# ZYG11B Sterol carrier protein 2, Sus scrofa [A0A8D0UGY4]

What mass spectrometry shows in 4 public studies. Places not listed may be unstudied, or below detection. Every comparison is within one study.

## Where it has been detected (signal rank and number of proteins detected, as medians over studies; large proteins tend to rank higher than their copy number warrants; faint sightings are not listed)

• heart; #610 of 1400 (1 study)
• pituitary gland; #1700 of 6400 (1 study)
• pancreatic ductal organoids; #5400 of 8300 (1 study)

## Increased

• 6 months vs 0 months old, large-body Lijiang pigs [longissimus dorsi muscle of large-body Lijiang pigs]: 1.8-fold (n=3)
• 6 months vs 0 months old, small-body Lijiang pigs [longissimus dorsi muscle of small-body Lijiang pigs]: 1.7-fold (n=3)